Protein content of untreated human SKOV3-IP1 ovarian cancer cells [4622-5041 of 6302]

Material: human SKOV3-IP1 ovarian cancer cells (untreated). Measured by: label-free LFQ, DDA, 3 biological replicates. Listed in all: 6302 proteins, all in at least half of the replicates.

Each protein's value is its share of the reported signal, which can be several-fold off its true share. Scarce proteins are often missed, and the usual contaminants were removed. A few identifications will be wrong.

Beclin-1 (BECN1): 6.7 ppm; Methionine-R-sulfoxide reductase B3 (MSRB3): 6.7 ppm; Rab GTPase-activating protein 1-like (RABGAP1L): 6.7 ppm; M-phase inducer phosphatase 2 (CDC25B): 6.7 ppm, found in 2 of 3; Ubiquitin-associated domain-containing protein 2 (UBAC2): 6.7 ppm; Receptor-type tyrosine-protein phosphatase kappa (PTPRK): 6.6 ppm; Protein TANC2 (TANC2): 6.6 ppm; Serine hydrolase BPHL (BPHL): 6.6 ppm; Tyrosyl-DNA phosphodiesterase 2 (TDP2): 6.6 ppm; Selenoprotein F (SELENOF): 6.6 ppm; Distal membrane-arm assembly complex protein 1 (DMAC1): 6.6 ppm; von Willebrand factor A domain-containing protein 8 (VWA8): 6.6 ppm; Kinesin-associated protein 3 (KIFAP3): 6.6 ppm; Cysteine-rich PDZ-binding protein (CRIPT): 6.6 ppm; E3 ubiquitin-protein ligase TRIM21 (TRIM21): 6.6 ppm; Exostosin-2 (EXT2): 6.6 ppm; Small ribosomal subunit protein mS25 (MRPS25): 6.6 ppm; Thymidine phosphorylase (TYMP): 6.6 ppm; ADP-ribosylation factor-binding protein GGA3 (GGA3): 6.6 ppm; Polyhomeotic-like protein 2 (PHC2): 6.6 ppm.
Bromodomain-containing protein 8 (BRD8): 6.6 ppm; 6-phosphofructo-2-kinase/fructose-2,6-bisphosphatase 3 (PFKFB3): 6.6 ppm; Proton-transporting V-type ATPase complex assembly regulator TMEM9 (TMEM9/TMEM9B): 6.5 ppm; 2-oxoadipate dehydrogenase complex component E1 (DHTKD1): 6.5 ppm; Serine/threonine-protein kinase D2 (PRKD2): 6.5 ppm; Autophagy-related protein 2 homolog B (ATG2B): 6.5 ppm; Protein ecdysoneless homolog (ECD): 6.5 ppm; Nuclear respiratory factor 1 (NRF1): 6.5 ppm; Lysophosphatidylcholine acyltransferase 2 (LPCAT2): 6.5 ppm; Non-structural maintenance of chromosomes element 4 homolog A (NSMCE4A): 6.5 ppm; AF4/FMR2 family member 4 (AFF4): 6.5 ppm; Protein FAM234A (FAM234A): 6.5 ppm; Biogenesis of lysosome-related organelles complex 1 subunit 2 (BLOC1S2): 6.5 ppm; Cingulin-like protein 1 (CGNL1): 6.5 ppm; OTU domain-containing protein 7B (OTUD7B): 6.5 ppm; Serine/threonine-protein kinase 25 (STK25): 6.5 ppm; FAD synthase (FLAD1): 6.5 ppm; DISP complex protein LRCH3 (LRCH3): 6.5 ppm; Pygopus homolog 2 (PYGO2): 6.5 ppm; FAST kinase domain-containing protein 5, mitochondrial (FASTKD5): 6.5 ppm.
Phosphatidylinositol 4-kinase beta (PI4KB): 6.5 ppm; Protoporphyrinogen oxidase (PPOX): 6.5 ppm; Transcription factor 12 (TCF12): 6.5 ppm; Probable ribosome biogenesis protein RLP24 (RSL24D1): 6.5 ppm; Cyclin-dependent kinase 16 (CDK16): 6.5 ppm; Splicing factor Cactin (CACTIN): 6.4 ppm; 2-oxoisovalerate dehydrogenase subunit beta, mitochondrial (BCKDHB): 6.4 ppm; Discoidin, CUB and LCCL domain-containing protein 2 (DCBLD2): 6.4 ppm; Cyclin-H (CCNH): 6.4 ppm; Methylenetetrahydrofolate reductase (NADPH) (MTHFR): 6.4 ppm; Atypical kinase COQ8B, mitochondrial (COQ8B): 6.4 ppm; Pro-cathepsin H (CTSH): 6.4 ppm; Protein downstream neighbor of Son (DONSON): 6.4 ppm; von Hippel-Lindau disease tumor suppressor (VHL): 6.4 ppm; 3-phosphoinositide-dependent protein kinase 1 (PDPK1/PDPK2P): 6.4 ppm; BTB/POZ domain-containing adapter for CUL3-mediated RhoA degradation protein 3 (KCTD10): 6.4 ppm; WD repeat domain phosphoinositide-interacting protein 2 (WIPI2): 6.4 ppm; Adenosine 5'-monophosphoramidase HINT3 (HINT3): 6.4 ppm; Protein phosphatase 1 regulatory subunit 12C (PPP1R12C): 6.3 ppm; RING1 and YY1-binding protein (RYBP): 6.3 ppm.
Ras association domain-containing protein 7 (RASSF7): 6.3 ppm; Myocardin-related transcription factor A (MRTFA): 6.3 ppm; Conserved oligomeric Golgi complex subunit 8 (COG8): 6.3 ppm; N-alpha-acetyltransferase 38, NatC auxiliary subunit (NAA38): 6.3 ppm; Homeobox protein TGIF1 (TGIF1): 6.3 ppm; Piezo-type mechanosensitive ion channel component 1 (PIEZO1): 6.3 ppm; Endonuclease domain-containing 1 protein (ENDOD1): 6.3 ppm; NF-kappa-B-activating protein (NKAP): 6.3 ppm; E3 ubiquitin-protein ligase MARCHF5 (MARCHF5): 6.3 ppm; Serine/threonine-protein phosphatase 2B catalytic subunit beta isoform (PPP3CB): 6.3 ppm; Protein GPR107 (GPR107): 6.3 ppm; Transmembrane protein 237 (TMEM237): 6.3 ppm; SPRY domain-containing protein 7 (SPRYD7): 6.3 ppm; Tetratricopeptide repeat protein 17 (TTC17): 6.3 ppm; Ras-related protein Rab-27A (RAB27A): 6.3 ppm; SAGA-associated factor 29 (SGF29): 6.3 ppm; Metaxin-3 (MTX3): 6.3 ppm; tRNA (34-2'-O)-methyltransferase regulator WDR6 (WDR6): 6.3 ppm; CD99 antigen (CD99): 6.3 ppm; tRNA endonuclease ANKZF1 (ANKZF1): 6.2 ppm.
Large ribosomal subunit protein bL34m (MRPL34): 6.2 ppm; Ataxin-7-like protein 3B (ATXN7L3B): 6.2 ppm; Small ribosomal subunit protein bS16m (MRPS16): 6.2 ppm; Zinc-regulated GTPase metalloprotein activator 1A (ZNG1A/ZNG1B/ZNG1E/…): 6.2 ppm; Enoyl-CoA hydratase domain-containing protein 3, mitochondrial (ECHDC3): 6.2 ppm; Integrator complex subunit 9 (INTS9): 6.2 ppm; LMCD1: 6.2 ppm; Plasmalemma vesicle-associated protein (PLVAP): 6.2 ppm; Cytochrome c oxidase assembly factor 7 (COA7): 6.2 ppm; M-phase phosphoprotein 6 (MPHOSPH6): 6.2 ppm; M-phase phosphoprotein 8 (MPHOSPH8): 6.2 ppm; Histone H3.3 (H3-3A): 6.2 ppm; CREB-regulated transcription coactivator 3 (CRTC3): 6.2 ppm; Four and a half LIM domains protein 3 (FHL3): 6.2 ppm; ELMO domain-containing protein 2 (ELMOD2): 6.2 ppm; Signal-induced proliferation-associated 1-like protein 1 (SIPA1L1): 6.2 ppm; B-cell lymphoma/leukemia 10 (BCL10): 6.1 ppm; Electron transfer flavoprotein-ubiquinone oxidoreductase, mitochondrial (ETFDH): 6.1 ppm; Small ribosomal subunit protein uS17m (MRPS17): 6.1 ppm; E3 ubiquitin-protein ligase makorin-2 (MKRN2): 6.1 ppm.
V-type proton ATPase 116 kDa subunit a 3 (TCIRG1): 6.1 ppm; Coiled-coil domain-containing protein 74A (CCDC74A/CCDC74B): 6.1 ppm; Small vasohibin-binding protein (SVBP): 6.1 ppm; 5'-AMP-activated protein kinase subunit beta-2 (PRKAB2): 6.1 ppm; Ankyrin repeat domain-containing protein 27 (ANKRD27): 6.1 ppm; DNA repair protein complementing XP-C cells (XPC): 6.1 ppm; Golgin subfamily A member 6-like protein 10 (GOLGA6L10/GOLGA6L9/GOLGA6L4/…): 6.1 ppm; TLC domain-containing protein 4 (TLCD4): 6.1 ppm; Neutral amino acid transporter A (SLC1A4): 6.1 ppm; tRNA (cytidine(32)/guanosine(34)-2'-O)-methyltransferase (FTSJ1): 6.1 ppm; Ras-related protein Rab-3A (RAB3A): 6.1 ppm; Transcription factor RelB (RELB): 6 ppm; Mucin-1 (MUC1): 6 ppm; Thioredoxin reductase-like selenoprotein T (SELENOT): 6 ppm; Prenylated Rab acceptor protein 1 (RABAC1): 6 ppm, found in 2 of 3; CUE domain-containing protein 2 (CUEDC2): 6 ppm; RasGAP-activating-like protein 1 (RASAL1): 6 ppm; 7-methylguanosine phosphate-specific 5'-nucleotidase (NT5C3B): 6 ppm; Erythroid differentiation-related factor 1 (EDRF1): 6 ppm; RCC1-like G exchanging factor-like protein (RCC1L): 6 ppm.
Dephospho-CoA kinase domain-containing protein (DCAKD): 6 ppm; Coiled-coil domain containing 90B (CCDC90B): 5.9 ppm; Oxysterol-binding protein-related protein 10 (OSBPL10): 5.9 ppm; CD151 antigen (CD151): 5.9 ppm; Protein lin-9 homolog (LIN9): 5.9 ppm; Mitochondrial chaperone BCS1 (BCS1L): 5.9 ppm; Sex comb on midleg-like protein 2 (SCML2): 5.9 ppm; Son of sevenless homolog 1 (SOS1): 5.9 ppm; Tetratricopeptide repeat protein 5 (TTC5): 5.9 ppm; Cytochrome c oxidase assembly protein COX11, mitochondrial (COX11): 5.9 ppm; Integrator complex subunit 6 (INTS6): 5.9 ppm; Derlin-1 (DERL1): 5.9 ppm; RNA N(6)-adenosine-methyltransferase METTL16 (METTL16): 5.9 ppm; Kelch domain-containing protein 4 (KLHDC4): 5.9 ppm; Probable ATP-dependent RNA helicase DHX34 (DHX34): 5.9 ppm; SEC14 domain and spectrin repeat-containing protein 1 (SESTD1): 5.9 ppm; CDK5 regulatory subunit-associated protein 2 (CDK5RAP2): 5.9 ppm; Glutamyl-tRNA(Gln) amidotransferase subunit C, mitochondrial (GATC): 5.9 ppm; Box C/D snoRNA protein 1 (ZNHIT6): 5.9 ppm; Large ribosomal subunit protein mL52 (MRPL52): 5.8 ppm.
Chromodomain-helicase-DNA-binding protein 3 (CHD3): 5.8 ppm; 5-taurinomethyluridine-[tRNA] synthase subunit MTO1, mitochondrial (MTO1): 5.8 ppm; Kinesin-like protein KIF18B (KIF18B): 5.8 ppm; RNA-binding protein 38 (RBM38/RBM24): 5.8 ppm; Cell division cycle-associated 7-like protein (CDCA7L): 5.8 ppm; Transcription initiation factor TFIID subunit 2 (TAF2): 5.8 ppm; TSC22 domain family protein 1 (TSC22D1): 5.8 ppm; Nondiscriminating glutamyl-tRNA synthetase EARS2, mitochondrial (EARS2): 5.8 ppm; Transcription elongation factor SPT4 (SUPT4H1): 5.8 ppm; NF-kappa-B inhibitor-interacting Ras-like protein 2 (NKIRAS2): 5.8 ppm; Selenide, water dikinase 2 (SEPHS2): 5.8 ppm; VPS10 domain-containing receptor SorCS2 (SORCS2): 5.8 ppm; Golgi-associated plant pathogenesis-related protein 1 (GLIPR2): 5.8 ppm; Tyrosine-protein kinase ABL1 (ABL1): 5.8 ppm; Solute carrier family 41 member 3 (SLC41A3): 5.8 ppm; Kinesin-like protein KIF13A (KIF13A): 5.8 ppm; Uncharacterized protein C14orf119 (C14orf119): 5.8 ppm; TAF6-like RNA polymerase II p300/CBP-associated factor-associated factor 65 kDa subunit 6L (TAF6L): 5.8 ppm; Rap guanine nucleotide exchange factor 6 (RAPGEF6): 5.8 ppm; Kinesin-like protein KIF14 (KIF14): 5.7 ppm.
Interleukin-1 receptor-associated kinase 4 (IRAK4): 5.7 ppm; Centrosomal protein of 170 kDa protein B (CEP170B): 5.7 ppm; Tetratricopeptide repeat protein 38 (TTC38): 5.7 ppm; Solute carrier family 35 member F2 (SLC35F2): 5.7 ppm; Steryl-sulfatase (STS): 5.7 ppm; STING ER exit protein (STEEP1): 5.6 ppm; Uncharacterized protein KIAA0930 (KIAA0930): 5.6 ppm; Syntaxin-binding protein 4 (STXBP4): 5.6 ppm; Zinc finger protein 593 (ZNF593): 5.6 ppm; Splicing factor, arginine/serine-rich 19 (SCAF1): 5.6 ppm; Transcription factor Sp1 (SP1): 5.6 ppm; DNA excision repair protein ERCC-1 (ERCC1): 5.6 ppm; Telomeric repeat-binding factor 2 (TERF2): 5.6 ppm; WD repeat-containing protein 62 (WDR62): 5.6 ppm; DNA repair protein complementing XP-A cells (XPA): 5.6 ppm; Thiosulfate sulfurtransferase (TST): 5.6 ppm; RNA-binding protein 7 (RBM7): 5.6 ppm; Annexin A8 (ANXA8): 5.6 ppm; Hepatocyte nuclear factor 1-beta (HNF1B): 5.6 ppm; Diphosphoinositol polyphosphate phosphohydrolase 2 (NUDT4): 5.6 ppm.
Plasminogen receptor (KT) (PLGRKT): 5.6 ppm; Dynein axonemal light chain 1 (DNAL1): 5.6 ppm; Volume-regulated anion channel subunit LRRC8C (LRRC8C): 5.6 ppm; Nocturnin (NOCT): 5.6 ppm, found in 2 of 3; Protein misato homolog 1 (MSTO1): 5.6 ppm; Ribonuclease H2 subunit C (RNASEH2C): 5.6 ppm; Glutathione-specific gamma-glutamylcyclotransferase 2 (CHAC2): 5.6 ppm; Zinc finger protein 830 (ZNF830): 5.6 ppm; Intraflagellar transport protein 88 homolog (IFT88): 5.6 ppm; Protein unc-93 homolog B1 (UNC93B1): 5.6 ppm; Bromodomain-containing protein 3 (BRD3): 5.5 ppm; Microtubule-associated protein 2 (MAP2): 5.5 ppm; N-lysine methyltransferase SMYD2 (SMYD2): 5.5 ppm; Integrator complex subunit 10 (INTS10): 5.5 ppm; Actin-related protein 8 (ACTR8): 5.5 ppm; Phospholipid phosphatase 2 (PLPP2): 5.5 ppm; HAUS augmin-like complex subunit 1 (HAUS1): 5.5 ppm; Spindle and kinetochore-associated protein 2 (SKA2): 5.5 ppm; E3 ubiquitin-protein ligase RNF14 (RNF14): 5.5 ppm; Complex III assembly factor LYRM7 (LYRM7): 5.5 ppm.
Zinc finger CCHC domain-containing protein 3 (ZCCHC3): 5.5 ppm; E3 ubiquitin-protein ligase LRSAM1 (LRSAM1): 5.5 ppm; Acyl-CoA (8-3)-desaturase (FADS1): 5.5 ppm; WD repeat-containing protein 7 (WDR7): 5.5 ppm; Mitochondrial import inner membrane translocase subunit Tim17-B (TIMM17B): 5.5 ppm; Cytochrome b-245 chaperone 1 (CYBC1): 5.5 ppm; Threonine synthase-like 1 (THNSL1): 5.5 ppm; Glutamine synthetase (GLUL): 5.5 ppm; Acyl-CoA:lysophosphatidylglycerol acyltransferase 1 (LPGAT1): 5.4 ppm; ADP-ribosylation factor-like protein 6-interacting protein 6 (ARL6IP6): 5.4 ppm; Bis(monoacylglycero)phosphate synthase CLN5 (CLN5): 5.4 ppm; Transcriptional repressor NF-X1 (NFX1): 5.4 ppm; Mitochondrial import inner membrane translocase subunit Tim29 (TIMM29): 5.4 ppm; Tubulin epsilon and delta complex protein 1 (TEDC1): 5.4 ppm; Transducin-like enhancer protein 3 (TLE3): 5.4 ppm; CDGSH iron-sulfur domain-containing protein 3, mitochondrial (CISD3): 5.4 ppm; Cellular retinoic acid-binding protein 1 (CRABP1): 5.4 ppm; Zinc finger CCHC domain-containing protein 9 (ZCCHC9): 5.4 ppm; Mediator of RNA polymerase II transcription subunit 19 (MED19): 5.4 ppm; 2-hydroxyacylsphingosine 1-beta-galactosyltransferase (UGT8): 5.4 ppm.
DNA-directed RNA polymerase I subunit RPA43 (POLR1F): 5.4 ppm; Mitochondrial tRNA-specific 2-thiouridylase 1 (TRMU): 5.4 ppm; COX assembly mitochondrial protein 2 homolog (CMC2): 5.4 ppm; Beta-1,4-galactosyltransferase 1 (B4GALT1): 5.4 ppm; Probable E3 ubiquitin-protein ligase HERC1 (HERC1): 5.4 ppm; Casein kinase I isoform gamma-3 (CSNK1G3): 5.3 ppm; Cell cycle progression protein 1 (CCPG1): 5.3 ppm; Vam6/Vps39-like protein (VPS39): 5.3 ppm; Protein disulfide isomerase CRELD2 (CRELD2): 5.3 ppm; Kelch-like protein 9 (KLHL9/KLHL13): 5.3 ppm; Protein lin-54 homolog (LIN54): 5.3 ppm; Protein diaphanous homolog 3 (DIAPH3): 5.3 ppm; Syntaxin-18 (STX18): 5.3 ppm; Proton-coupled zinc antiporter SLC30A5 (SLC30A5): 5.3 ppm; Proto-oncogene c-Rel (REL): 5.3 ppm; Transmembrane protein 131 (TMEM131): 5.3 ppm; Cotranscriptional regulator ARB2A (ARB2A): 5.3 ppm; Casein kinase I isoform delta (CSNK1D): 5.3 ppm; Ribonuclease P protein subunit p40 (RPP40): 5.3 ppm; [Pyruvate dehydrogenase (acetyl-transferring)] kinase isozyme 3, mitochondrial (PDK3): 5.3 ppm.
FERM, ARHGEF and pleckstrin domain-containing protein 2 (FARP2): 5.3 ppm; Aldehyde dehydrogenase family 3 member B1 (ALDH3B1): 5.3 ppm; Spermatogenesis-associated protein 33 (SPATA33): 5.3 ppm; Cytoplasmic dynein 2 heavy chain 1 (DYNC2H1): 5.3 ppm; Paired amphipathic helix protein Sin3b (SIN3B): 5.3 ppm; Dehydrogenase/reductase SDR family member 11 (DHRS11): 5.3 ppm, found in 2 of 3; Sickle tail protein homolog (KIAA1217): 5.3 ppm, found in 2 of 3; Major centromere autoantigen B (CENPB): 5.3 ppm; E3 ubiquitin-protein transferase RMND5A (RMND5A): 5.3 ppm; Ubiquitin carboxyl-terminal hydrolase 16 (USP16): 5.3 ppm; tRNA-splicing endonuclease subunit Sen34 (TSEN34): 5.3 ppm; WD repeat-containing protein 47 (WDR47): 5.2 ppm; Tetratricopeptide repeat protein 13 (TTC13): 5.2 ppm; RanBP-type and C3HC4-type zinc finger-containing protein 1 (RBCK1): 5.2 ppm; Ras-related GTP-binding protein B (RRAGB/RRAGA): 5.2 ppm; Low-density lipoprotein receptor (LDLR): 5.2 ppm; Tudor-interacting repair regulator protein (NUDT16L1): 5.2 ppm; Disabled homolog 2-interacting protein (DAB2IP): 5.2 ppm; Interferon regulatory factor 3 (IRF3): 5.2 ppm; GTPase HRas (HRAS): 5.2 ppm.
PAS domain-containing serine/threonine-protein kinase (PASK): 5.2 ppm; Neuron navigator 1 (NAV1): 5.2 ppm; Lambda-crystallin homolog (CRYL1): 5.2 ppm; tRNA (32-2'-O)-methyltransferase regulator THADA (THADA): 5.2 ppm; Dematin (DMTN): 5.2 ppm; Intron Large complex component GCFC2 (GCFC2): 5.2 ppm; Protein DENND6A (DENND6A): 5.1 ppm; rRNA-processing protein FCF1 homolog (FCF1): 5.1 ppm; Multiple inositol polyphosphate phosphatase 1 (MINPP1): 5.1 ppm; Katanin p60 ATPase-containing subunit A1 (KATNA1): 5.1 ppm; Male-specific lethal 1 homolog (MSL1): 5.1 ppm; Geminin (GMNN): 5.1 ppm; Retrotransposon Gag-like protein 8C (RTL8C/RTL8B): 5.1 ppm; Tetratricopeptide repeat protein 21B (TTC21B): 5.1 ppm; GRIP and coiled-coil domain-containing protein 1 (GCC1): 5.1 ppm; Heat shock factor protein 1 (HSF1): 5.1 ppm; Protein zyg-11 homolog B (ZYG11B): 5.1 ppm; Nucleolar protein 3 (NOL3): 5.1 ppm; Magnesium transporter MRS2 homolog, mitochondrial (MRS2): 5.1 ppm; Cadherin-16 (CDH16): 5.1 ppm.
F-box only protein 11 (FBXO11): 5.1 ppm; Prostaglandin F2 receptor negative regulator (PTGFRN): 5.1 ppm; Mediator of RNA polymerase II transcription subunit 4 (MED4): 5.1 ppm; Splicing factor ESS-2 homolog (ESS2): 5.1 ppm; Tyrosine-protein kinase receptor TYRO3 (TYRO3): 5.1 ppm; Starch-binding domain-containing protein 1 (STBD1): 5.1 ppm; Lathosterol oxidase (SC5D): 5.1 ppm, found in 2 of 3; Ribosome production factor 1 (RPF1): 5.1 ppm; CDC42 small effector protein 2 (CDC42SE2): 5.1 ppm; Ubiquitin domain-containing protein 2 (UBTD2): 5.1 ppm; 5'-nucleotidase domain-containing protein 3 (NT5DC3): 5.1 ppm; UPF0688 protein C1orf174 (C1orf174): 5.1 ppm; Anaphase-promoting complex subunit 16 (ANAPC16): 5 ppm; Calcium/calmodulin-dependent protein kinase kinase 2 (CAMKK2): 5 ppm; Guanylate-binding protein 2 (GBP2): 5 ppm; Putative RNA-binding protein 15B (RBM15B): 5 ppm; Ras-related protein Rab-2B (RAB2B): 5 ppm; Heat shock protein beta-8 (HSPB8): 5 ppm; Mediator of RNA polymerase II transcription subunit 9 (MED9): 5 ppm; Ubiquitin carboxyl-terminal hydrolase 25 (USP25): 5 ppm.
Triacylglycerol hydrolase DDHD2 (DDHD2): 5 ppm; Protein Mis18-alpha (MIS18A): 5 ppm; HAUS augmin-like complex subunit 3 (HAUS3): 5 ppm; Pleckstrin homology domain-containing family F member 1 (PLEKHF1): 5 ppm; Transmembrane protein 181 (TMEM181): 5 ppm; SEC14-like protein 1 (SEC14L1): 5 ppm; Homeobox protein Hox-B6 (HOXB6): 5 ppm; Nuclear receptor coactivator 3 (NCOA3): 5 ppm; E3 ubiquitin-protein ligase listerin (LTN1): 5 ppm; Protein bicaudal D homolog 1 (BICD1): 5 ppm; Chromatin modification-related protein MEAF6 (MEAF6): 5 ppm; Non-structural maintenance of chromosomes element 1 homolog (NSMCE1): 5 ppm; Translation initiation factor IF-3, mitochondrial (MTIF3): 5 ppm; DNA repair protein RAD51 homolog 3 (RAD51C): 4.9 ppm; Mitogen-activated protein kinase kinase kinase 6 (MAP3K6): 4.9 ppm; Urokinase-type plasminogen activator (PLAU): 4.9 ppm; Glycerol-3-phosphate acyltransferase 4 (GPAT4): 4.9 ppm; Phosphatidylinositol-3-phosphate phosphatase MTMR1 (MTMR1): 4.9 ppm; Zinc finger FYVE domain-containing protein 21 (ZFYVE21): 4.9 ppm; Probable ATP-dependent RNA helicase DHX35 (DHX35): 4.9 ppm.
Ensconsin (MAP7): 4.9 ppm; 6-pyruvoyl tetrahydrobiopterin synthase (PTS): 4.9 ppm; Y-box-binding protein 2 (YBX2): 4.9 ppm; CCN family member 2 (CCN2): 4.9 ppm, found in 2 of 3; Protein FAM32A (FAM32A): 4.9 ppm; Pseudouridylate synthase TRUB2, mitochondrial (TRUB2): 4.9 ppm; MLX-interacting protein (MLXIP): 4.9 ppm; WAS/WASL-interacting protein family member 1 (WIPF1): 4.9 ppm; Zinc finger protein 787 (ZNF787): 4.9 ppm; Gamma-interferon-inducible lysosomal thiol reductase (IFI30): 4.9 ppm; Phosphorylase b kinase gamma catalytic chain, liver/testis isoform (PHKG2): 4.9 ppm; Inactive tyrosine-protein kinase PEAK1 (PEAK1): 4.9 ppm; Integrin alpha-4 (ITGA4): 4.9 ppm; Testis-expressed protein 30 (TEX30): 4.9 ppm; Asparaginyl-tRNA synthetase (NARS2): 4.9 ppm; Protein prenyltransferase alpha subunit repeat-containing protein 1 (PTAR1): 4.9 ppm; Serine/threonine-protein kinase RIO1 (RIOK1): 4.9 ppm; Volume-regulated anion channel subunit LRRC8E (LRRC8E): 4.9 ppm; Protein spinster homolog 1 (SPNS1): 4.9 ppm; Esterase OVCA2 (OVCA2): 4.8 ppm.
Cyclin-dependent kinase 19 (CDK19): 4.8 ppm; U6 snRNA-associated Sm-like protein LSm7 (LSM7): 4.8 ppm; Phosphatidate phosphatase LPIN2 (LPIN2): 4.8 ppm; Ethanolaminephosphotransferase 1 (SELENOI): 4.8 ppm; Mitochondrial thiamine pyrophosphate carrier (SLC25A19): 4.8 ppm; Glycoprotein endo-alpha-1,2-mannosidase (MANEA): 4.8 ppm; Ubiquitin-conjugating enzyme E2 A (UBE2A/UBE2B): 4.8 ppm; Non-structural maintenance of chromosomes element 3 homolog (NSMCE3): 4.8 ppm; Stromal membrane-associated protein 2 (SMAP2): 4.8 ppm; 14 kDa phosphohistidine phosphatase (PHPT1): 4.8 ppm; BTB/POZ domain-containing protein KCTD5 (KCTD5): 4.8 ppm; Segment polarity protein dishevelled homolog DVL-1 (DVL1/DVL1P1): 4.8 ppm; DmX-like protein 1 (DMXL1): 4.8 ppm; Probable phospholipid-transporting ATPase IIA (ATP9A): 4.8 ppm; Coronin-1A (CORO1A): 4.8 ppm, found in 2 of 3; Tetratricopeptide repeat protein 19, mitochondrial (TTC19): 4.8 ppm; Mitochondrial nucleoid-associated protein 1 (MTNAP1): 4.8 ppm; Uroporphyrinogen-III synthase (Mgu): 4.8 ppm; N-acetylglucosamine-1-phosphotransferase subunit gamma (GNPTG): 4.8 ppm; Probable ATP-dependent RNA helicase DDX59 (DDX59): 4.8 ppm.
NTF2-related export protein 2 (NXT2): 4.8 ppm; Glutaredoxin-1 (GLRX): 4.7 ppm; Disks large homolog 5 (DLG5): 4.7 ppm; Pleckstrin homology domain-containing family F member 2 (PLEKHF2): 4.7 ppm; TIMELESS-interacting protein (TIPIN): 4.7 ppm; Zinc transporter ZIP10 (SLC39A10): 4.7 ppm; CXXC-type zinc finger protein 5 (CXXC5): 4.7 ppm; LYR motif-containing protein 2 (LYRM2): 4.7 ppm; Sterile alpha motif domain-containing protein 1 (SAMD1): 4.7 ppm; Ribonuclease P protein subunit p20 (POP7): 4.7 ppm; MIF4G domain-containing protein (MIF4GD): 4.7 ppm; Ribosomal protein S6 kinase beta-1 (RPS6KB1): 4.7 ppm; AT-rich interactive domain-containing protein 1A (ARID1A): 4.7 ppm; Vacuolar protein sorting-associated protein 41 homolog (VPS41): 4.7 ppm; Presenilin-1 (PSEN1): 4.7 ppm; Cytochrome c oxidase subunit 7C, mitochondrial (COX7C): 4.7 ppm; Trafficking protein particle complex subunit 1 (TRAPPC1): 4.7 ppm; Beta-1,4-galactosyltransferase 4 (B4GALT4): 4.7 ppm; GPI ethanolamine phosphate transferase 3, catalytic subunit (PIGO): 4.7 ppm; Soluble calcium-activated nucleotidase 1 (CANT1): 4.7 ppm.
Transcription factor Jun (JUN): 4.7 ppm; Sorting nexin-18 (SNX18): 4.7 ppm; PHD finger protein 23 (PHF23): 4.7 ppm; Leukocyte receptor cluster member 8 (LENG8): 4.6 ppm; Ergosterol biosynthetic protein 28 homolog (ERG28): 4.6 ppm; Melanoma-associated antigen D1 (MAGED1): 4.6 ppm; PDZ domain-containing protein 8 (PDZD8): 4.6 ppm; WASH complex subunit 2A (WASHC2A): 4.6 ppm; GDP-fucose protein O-fucosyltransferase 4 (FUT11): 4.6 ppm; Arf-GAP with SH3 domain, ANK repeat and PH domain-containing protein 2 (ASAP2): 4.6 ppm; Cyclin-dependent kinase 3 (CDK3): 4.6 ppm; Protein YIF1A (YIF1A): 4.6 ppm; rRNA methyltransferase 3, mitochondrial (MRM3): 4.6 ppm; H(+)/Cl(-) exchange transporter 7 (CLCN7): 4.6 ppm; E3 ubiquitin-protein ligase RNF113A (RNF113A): 4.6 ppm; Guided entry of tail-anchored proteins factor CAMLG (CAMLG): 4.6 ppm; Unconventional myosin-Vb (MYO5B): 4.6 ppm; Ubiquinol-cytochrome c reductase complex assembly factor 1 (UQCC1): 4.6 ppm, found in 2 of 3; Small ribosomal subunit protein uS3m (MRPS24): 4.6 ppm; Vacuolar ATPase assembly protein VMA12 (VMA12): 4.6 ppm.
Protein Hook homolog 2 (HOOK2): 4.6 ppm; Metal transporter CNNM4 (CNNM4): 4.6 ppm; Fos-related antigen 1 (FOSL1): 4.6 ppm; Signal peptide peptidase-like 2A (SPPL2A): 4.6 ppm; TNF receptor-associated factor 6 (TRAF6): 4.6 ppm; Ceroid-lipofuscinosis neuronal protein 6 (CLN6): 4.6 ppm; Cyclin-dependent kinase 13 (CDK13): 4.6 ppm; Peroxisomal trans-2-enoyl-CoA reductase (PECR): 4.6 ppm; Estradiol 17-beta-dehydrogenase 11 (HSD17B11): 4.6 ppm; Phosphorylase b kinase regulatory subunit alpha, skeletal muscle isoform (PHKA1): 4.6 ppm; Surfeit locus protein 2 (SURF2): 4.6 ppm; Mediator of RNA polymerase II transcription subunit 8 (MED8): 4.6 ppm; Lumican (LUM): 4.6 ppm; Tubulin-specific chaperone cofactor E-like protein (TBCEL): 4.6 ppm; Tropomodulin-2 (TMOD2): 4.5 ppm; Cell division cycle-associated protein 2 (CDCA2): 4.5 ppm; Choline kinase alpha (CHKA): 4.5 ppm; E3 ubiquitin-protein ligase Hakai (CBLL1): 4.5 ppm; Diphthine--ammonia ligase (DPH6): 4.5 ppm; LIM domain-containing protein 2 (LIMD2): 4.5 ppm.